Title: RAP2B – RAP2B, member of RAS oncogene family in Chlorocebus sabaeus

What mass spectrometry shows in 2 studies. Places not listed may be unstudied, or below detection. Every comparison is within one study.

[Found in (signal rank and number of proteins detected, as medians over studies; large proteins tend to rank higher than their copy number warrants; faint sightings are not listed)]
COS-7 cells — rank 2600 of 7900 (1 study)
Vero E6 cells (Chlorocebus sabaeus with Severe acute respiratory syndrome coronavirus 2) — rank 3200 of 6100 (1 study)
Vero E6 cells — rank 3700 of 6100 (1 study)